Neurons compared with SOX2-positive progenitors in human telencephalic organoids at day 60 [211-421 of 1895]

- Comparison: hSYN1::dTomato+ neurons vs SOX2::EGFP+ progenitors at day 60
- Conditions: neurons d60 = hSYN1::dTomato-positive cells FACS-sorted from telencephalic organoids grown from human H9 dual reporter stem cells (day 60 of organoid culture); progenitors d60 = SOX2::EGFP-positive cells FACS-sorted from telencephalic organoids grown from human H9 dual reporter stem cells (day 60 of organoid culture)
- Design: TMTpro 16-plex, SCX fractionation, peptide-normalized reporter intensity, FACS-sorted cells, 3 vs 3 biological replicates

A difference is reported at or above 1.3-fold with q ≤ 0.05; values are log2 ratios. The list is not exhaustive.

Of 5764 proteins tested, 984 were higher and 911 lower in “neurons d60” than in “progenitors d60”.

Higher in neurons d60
SH3GL3 (Endophilin-A3): +1.2, q=0.0005; TMSB10 (Thymosin beta-10): +1.2, q=0.0002; SCD5 (Stearoyl-CoA desaturase 5): +1.2, q=0.0004; PRKAR2B (cAMP-dependent protein kinase type II-beta regulatory subunit): +1.2, q=0.0001; KHDRBS3 (KH domain-containing, RNA-binding, signal transduction-associated protein 3): +1.2, q=0.0003; RAP1GAP (Rap1 GTPase-activating protein 1): +1.2, q=0.01; PGAP1 (GPI inositol-deacylase): +1.2, q=0.0009; EEF1A2 (Elongation factor 1-alpha 2): +1.2, q=0.0002; JAKMIP1 (Janus kinase and microtubule-interacting protein 1): +1.2, q=0.004; KCTD12 (BTB/POZ domain-containing protein KCTD12): +1.2, q=0.0009; KIDINS220 (Kinase D-interacting substrate of 220 kDa): +1.2, q=0.0009; SLC25A4 (ADP/ATP translocase 1): +1.2, q=0.0001; ATP1A3 (Sodium/potassium-transporting ATPase subunit alpha-3): +1.2, q=0.0009; TUSC3 (Dolichyl-diphosphooligosaccharide--protein glycosyltransferase subunit TUSC3): +1.2, q=0.0005; ISLR2 (Immunoglobulin superfamily containing leucine-rich repeat protein 2): +1.2, q=0.0002; TANC2 (Protein TANC2): +1.2, q=0.0007; STX7 (Syntaxin-7): +1.2, q=0.0001; GDAP1 (Ganglioside-induced differentiation-associated protein 1): +1.2, q=0.0002.
PRKACB (cAMP-dependent protein kinase catalytic subunit beta): +1.2, q=0.0008; MYO5A (Unconventional myosin-Va): +1.2, q=0.0002; GPD1L (Glycerol-3-phosphate dehydrogenase 1-like protein): +1.2, q=0.0001; EPB41L3 (Band 4.1-like protein 3): +1.2, q=0.0005; GABBR1 (Gamma-aminobutyric acid type B receptor subunit 1): +1.2, q=0.004; CDKN1B (Cyclin-dependent kinase inhibitor 1B): +1.1, q=0.0003; SCG2 (Secretogranin-2): +1.1, q=0.0007; GNG2 (Guanine nucleotide-binding protein G(I)/G(S)/G(O) subunit gamma-2): +1.1, q=0.0004; NEO1 (Neogenin): +1.1, q=0.003; HECW1 (E3 ubiquitin-protein ligase HECW1): +1.1, q=0.001; TOMM40L (Mitochondrial import receptor subunit TOM40B): +1.1, q=0.001; SCRT1 (Transcriptional repressor scratch 1): +1.1, q=0.002; TMEM63B (Mechanosensitive cation channel TMEM63B): +1.1, q=0.0003; PPP2R5B (Serine/threonine-protein phosphatase 2A 56 kDa regulatory subunit beta isoform): +1.1, q=0.0006; DLG4 (Disks large homolog 4): +1.1, q=0.0004; ATP5IF1 (ATPase inhibitor, mitochondrial): +1.1, q=0.001; PPP3CB (Serine/threonine-protein phosphatase 2B catalytic subunit beta isoform): +1.1, q=0.0007; ZEB2 (Zinc finger E-box-binding homeobox 2): +1.1, q=0.0004.
PHF24 (PHD finger protein 24): +1.1, q=0.002; PPFIA3 (Liprin-alpha-3): +1.1, q=0.0007; NCDN (Neurochondrin): +1.1, q=0.0002; COA7 (Cytochrome c oxidase assembly factor 7): +1.1, q=0.0002; STXBP1 (Syntaxin-binding protein 1): +1.1, q=0.0002; TRIM67 (Tripartite motif-containing protein 67): +1.1, q=0.005; RELCH (RAB11-binding protein RELCH): +1.1, q=0.0008; CCDC92 (Coiled-coil domain-containing protein 92): +1.1, q=0.0005; PHF20L1 (PHD finger protein 20-like protein 1): +1.1, q=0.0003; CPE (Carboxypeptidase E): +1.1, q=0.0004; TCEAL5 (Transcription elongation factor A protein-like 5): +1.1, q=0.001; RUFY3 (Protein RUFY3): +1.1, q=0.0002; GPD1 (Glycerol-3-phosphate dehydrogenase [NAD(+)], cytoplasmic): +1.0, q=0.003; DNM3 (Dynamin-3): +1.0, q=0.002; CLVS1 (Clavesin-1): +1.0, q=0.004; DLGAP1 (Disks large-associated protein 1): +1.0, q=0.001; DCX (Neuronal migration protein doublecortin): +1.0, q=0.0009; SLC25A22 (Mitochondrial glutamate carrier 1): +1.0, q=0.0002.
MMAA (Methylmalonic aciduria type A protein, mitochondrial): +1.0, q=0.0002; AMER2 (APC membrane recruitment protein 2): +1.0, q=0.0009; SEPTIN3 (Neuronal-specific septin-3): +1.0, q=0.0004; DNAJC6 (Auxilin): +1.0, q=0.0003; CLTB (Clathrin light chain B): +1.0, q=0.0003; TNIK (TRAF2 and NCK-interacting protein kinase): +1.0, q=0.0007; APBA1 (Amyloid-beta A4 precursor protein-binding family A member 1): +1.0, q=0.02; INA (Alpha-internexin): +1.0, q=0.0003; TRIM46 (Tripartite motif-containing protein 46): +1.0, q=0.0003; SCG3 (Secretogranin-3): +1.0, q=0.002; SHB (SH2 domain-containing adapter protein B): +1.0, q=0.01; CRMP1 (Dihydropyrimidinase-related protein 1): +1.0, q=0.0002; VGF (Neurosecretory protein VGF): +1.0, q=0.001; BRSK1 (Serine/threonine-protein kinase BRSK1): +1.0, q=0.001; L1CAM (Neural cell adhesion molecule L1): +1.0, q=0.001; SV2A (Synaptic vesicle glycoprotein 2A): +1.0, q=0.0009; SORL1 (Sortilin-related receptor): +1.0, q=0.003; KIF21B (Kinesin-like protein KIF21B): +1.0, q=0.0004.
UCHL1 (Ubiquitin carboxyl-terminal hydrolase isozyme L1): +1.0, q=0.0001; CTTNBP2 (Cortactin-binding protein 2): +1.0, q=0.003; PDE4DIP (Myomegalin): +1.0, q=0.0006; TSPAN7 (Tetraspanin-7): +1.0, q=0.001; STX1B (Syntaxin-1B): +1.0, q=0.0002; AK1 (Adenylate kinase isoenzyme 1): +1.0, q=0.0001; AUTS2 (Autism susceptibility gene 2 protein): +1.0, q=0.0007; AFAP1 (Actin filament-associated protein 1): +1.0, q=0.002; GUCY1A2 (Guanylate cyclase soluble subunit alpha-2): +1.0, q=0.01; ELAVL4 (ELAV-like protein 4): +1.0, q=0.0004; TRIO (Triple functional domain protein): +1.0, q=0.002; WBP2 (WW domain-binding protein 2): +1.0, q=0.0002; PLBD2 (Putative phospholipase B-like 2): +1.0, q=0.0005; WDR47 (WD repeat-containing protein 47): +0.9, q=0.0002; HDHD3 (Haloacid dehalogenase-like hydrolase domain-containing protein 3): +0.9, q=0.0006; ETFRF1 (Electron transfer flavoprotein regulatory factor 1): +0.9, q=0.0004; CEND1 (Cell cycle exit and neuronal differentiation protein 1): +0.9, q=0.0002; IRGQ (Immunity-related GTPase family Q protein): +0.9, q=0.0004.
GABRA3 (Gamma-aminobutyric acid receptor subunit alpha-3): +0.9, q=0.001; CORO1A (Coronin-1A): +0.9, q=0.0002; CALB2 (Calretinin): +0.9, q=0.0005; CORO2B (Coronin-2B): +0.9, q=0.0003; CRIP2 (Cysteine-rich protein 2): +0.9, q=0.0003; MTCL3 (Microtubule cross-linking factor 3): +0.9, q=0.0004; UQCC6 (Ubiquinol-cytochrome c reductase complex assembly factor 6): +0.9, q=0.0002; IDS (Iduronate 2-sulfatase): +0.9, q=0.001; TACC2 (Transforming acidic coiled-coil-containing protein 2): +0.9, q=0.001; ATL1 (Atlastin-1): +0.9, q=0.001; KIF5C (Kinesin heavy chain isoform 5C): +0.9, q=0.0004; TTC9 (Tetratricopeptide repeat protein 9A): +0.9, q=0.001; RTN3 (Reticulon-3): +0.9, q=0.001; PREP (Prolyl endopeptidase): +0.9, q=0.0004; MAPK8 (Mitogen-activated protein kinase 8): +0.9, q=0.0004.

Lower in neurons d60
RADX (RPA-related protein RADX): -1.4, q=0.03; HAT1 (Histone acetyltransferase type B catalytic subunit): -1.4, q=0.0001; MAGI1 (Membrane-associated guanylate kinase, WW and PDZ domain-containing protein 1): -1.4, q=0.0002; NASP (Nuclear autoantigenic sperm protein): -1.4, q=0.0001; HAUS4 (HAUS augmin-like complex subunit 4): -1.4, q=0.0005; ETV6 (Transcription factor ETV6): -1.3, q=0.0003; MPDZ (Multiple PDZ domain protein): -1.3, q=0.0004; RRM1 (Ribonucleoside-diphosphate reductase large subunit): -1.3, q=0.0001; HEBP1 (Heme-binding protein 1): -1.3, q=0.0001; ATAD2 (ATPase family AAA domain-containing protein 2): -1.3, q=0.0002; PSMC3IP (Homologous-pairing protein 2 homolog): -1.3, q=0.002; MAP3K20 (Mitogen-activated protein kinase kinase kinase 20): -1.3, q=0.004; IQGAP3 (Ras GTPase-activating-like protein IQGAP3): -1.3, q=0.002; SCAF11 (Protein SCAF11): -1.3, q=0.0002; FKBP10 (Peptidyl-prolyl cis-trans isomerase FKBP10): -1.3, q=0.0003; LIG1 (DNA ligase 1): -1.3, q=0.0001; KIFC1 (Kinesin-like protein KIFC1): -1.3, q=0.0007; NR2E1 (Nuclear receptor subfamily 2 group E member 1): -1.3, q=0.0005; SEPTIN9 (Septin-9): -1.3, q=0.0001; TRIM25 (E3 ubiquitin/ISG15 ligase TRIM25): -1.3, q=0.0006; EFNB1 (Ephrin-B1): -1.3, q=0.004; CHD7 (Chromodomain-helicase-DNA-binding protein 7): -1.3, q=0.0007; FANCI (Fanconi anemia group I protein): -1.3, q=0.0004; NCAPH (Condensin complex subunit 2): -1.3, q=0.0001; CDK2 (Cyclin-dependent kinase 2): -1.3, q=0.0003; IQGAP1 (Ras GTPase-activating-like protein IQGAP1): -1.3, q=0.0003; QKI (KH domain-containing RNA-binding protein QKI): -1.3, q=0.0001; VIM (Vimentin): -1.3, q=0.0006; LACTB2 (Endoribonuclease LACTB2): -1.2, q=0.0005; SPARC (SPARC): -1.2, q=0.005.
UGDH (UDP-glucose 6-dehydrogenase): -1.2, q=0.0002; KIF15 (Kinesin-like protein KIF15): -1.2, q=0.001; CENPF (Centromere protein F): -1.2, q=0.0005; RCN1 (Reticulocalbin-1): -1.2, q=0.0005; TK1 (Thymidine kinase, cytosolic): -1.2, q=0.0002; FANCD2 (Fanconi anemia group D2 protein): -1.2, q=0.0005; NOTCH1 (Neurogenic locus notch homolog protein 1): -1.2, q=0.005; PON2 (Serum paraoxonase/arylesterase 2): -1.2, q=0.001; MRC2 (C-type mannose receptor 2): -1.2, q=0.001; DNAJC9 (DnaJ homolog subfamily C member 9): -1.2, q=0.0001; CCDC8 (Coiled-coil domain-containing protein 8): -1.2, q=0.0007; TMT1A (Thiol S-methyltransferase TMT1A): -1.2, q=0.001; KIF11 (Kinesin-like protein KIF11): -1.2, q=0.0006; DUT (Deoxyuridine 5'-triphosphate nucleotidohydrolase, mitochondrial): -1.2, q=0.005; MND1 (Meiotic nuclear division protein 1 homolog): -1.2, q=0.008; PLEKHA7 (Pleckstrin homology domain-containing family A member 7): -1.2, q=0.009; SEMA5B (Semaphorin-5B): -1.2, q=0.003; RFC2 (Replication factor C subunit 2): -1.2, q=0.0004; RP2 (Protein XRP2): -1.2, q=0.0003; POLE (DNA polymerase epsilon catalytic subunit A): -1.2, q=0.001; NCAPD3 (Condensin-2 complex subunit D3): -1.2, q=0.0005; PDLIM5 (PDZ and LIM domain protein 5): -1.2, q=0.0002; SERPINH1 (Serpin H1): -1.2, q=0.001; ZNF800 (Zinc finger protein 800): -1.2, q=0.0002; NCAPD2 (Condensin complex subunit 1): -1.1, q=0.0007; PSAT1 (Phosphoserine aminotransferase): -1.1, q=0.0001; ANXA5 (Annexin A5): -1.1, q=0.0001; AURKB (Aurora kinase B): -1.1, q=0.004; ITGB1 (Integrin beta-1): -1.1, q=0.0002; PRC1 (Protein regulator of cytokinesis 1): -1.1, q=0.002.
ATL3 (Atlastin-3): -1.1, q=0.0006; RB1 (Retinoblastoma-associated protein): -1.1, q=0.0004; HMGN3 (High mobility group nucleosome-binding domain-containing protein 3): -1.1, q=0.0003; MSI1 (RNA-binding protein Musashi homolog 1): -1.1, q=0.0005; ANXA6 (Annexin A6): -1.1, q=0.0002; TAPBP (Tapasin): -1.1, q=0.002; GULP1 (PTB domain-containing engulfment adapter protein 1): -1.1, q=0.0009; CENPU (Centromere protein U): -1.1, q=0.005; TIMELESS (Protein timeless homolog): -1.1, q=0.001; PHLPP1 (PH domain leucine-rich repeat-containing protein phosphatase 1): -1.1, q=0.01; FEN1 (Flap endonuclease 1): -1.1, q=0.0001; SLC16A1 (Monocarboxylate transporter 1): -1.1, q=0.0002; SEPTIN10 (Septin-10): -1.1, q=0.0004; PHGDH (D-3-phosphoglycerate dehydrogenase): -1.1, q=0.0003; JAM2 (Junctional adhesion molecule B): -1.1, q=0.001; RFC4 (Replication factor C subunit 4): -1.1, q=0.0002; ITGB8 (Integrin beta-8): -1.1, q=0.0007; ANP32E (Acidic leucine-rich nuclear phosphoprotein 32 family member E): -1.1, q=0.0003; FABP7 (Fatty acid-binding protein, brain): -1.1, q=0.0001; ASPH (Aspartyl/asparaginyl beta-hydroxylase): -1.1, q=0.0003; GPX8 (Probable glutathione peroxidase 8): -1.1, q=0.0005; NT5DC1 (5'-nucleotidase domain-containing protein 1): -1.1, q=0.007; ITGA6 (Integrin alpha-6): -1.1, q=0.001; CD99 (CD99 antigen): -1.1, q=0.003; IFI16 (Gamma-interferon-inducible protein 16): -1.1, q=0.0003; FAM114A1 (Protein NOXP20): -1.1, q=0.01; POLD2 (DNA polymerase delta subunit 2): -1.1, q=0.0002; HMGN5 (High mobility group nucleosome-binding domain-containing protein 5): -1.1, q=0.0006; ERBIN (Erbin): -1.1, q=0.004; MAGT1 (Dolichyl-diphosphooligosaccharide--protein glycosyltransferase subunit MAGT1): -1.1, q=0.001.
WEE1 (Wee1-like protein kinase): -1.1, q=0.003; EPB41L2 (Band 4.1-like protein 2): -1.1, q=0.0004; ERBB2 (Receptor tyrosine-protein kinase erbB-2): -1.1, q=0.002; PRIM1 (DNA primase small subunit): -1.1, q=0.002; CRTAP (Cartilage-associated protein): -1.1, q=0.0004; TEAD1 (Transcriptional enhancer factor TEF-1): -1.1, q=0.002; PGM1 (Phosphoglucomutase-1): -1.1, q=0.0002; TLN1 (Talin-1): -1.1, q=0.0002; TYMS (Thymidylate synthase): -1.1, q=0.001; CHRAC1 (Chromatin accessibility complex protein 1): -1.1, q=0.0004; NCAPG2 (Condensin-2 complex subunit G2): -1.1, q=0.003; BSG (Basigin): -1.1, q=0.0004; RFC5 (Replication factor C subunit 5): -1.0, q=0.0005; GLIPR2 (Golgi-associated plant pathogenesis-related protein 1): -1.0, q=0.0008; GXYLT1 (Glucoside xylosyltransferase 1): -1.0, q=0.0008; RRM2 (Ribonucleoside-diphosphate reductase subunit M2): -1.0, q=0.0009.